**VIT_03s0063g00810 – Abhydrolase_3 domain-containing protein in Vitis vinifera [F6HQD6]**

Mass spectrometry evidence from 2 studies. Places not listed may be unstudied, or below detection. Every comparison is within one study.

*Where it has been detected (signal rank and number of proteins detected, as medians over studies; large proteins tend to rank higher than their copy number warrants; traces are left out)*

• berry skin (Vitis vinifera with Vitis labrusca) — #150 of 820 (1 study)
• berry skin (Vitis vinifera with Vitis berlandieri with Vitis riparia) — #200 of 1000 (1 study)
• berry skin — #220 of 940 (1 study)
• berry mesocarp — #950 of 1400 (1 study)

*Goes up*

• veraison vs pre-veraison — berry mesocarp of Niagara Rosada grapevine — 1.6x (n=3)

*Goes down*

• post-veraison vs veraison — berry mesocarp of Niagara Rosada grapevine — 1.8x (n=3)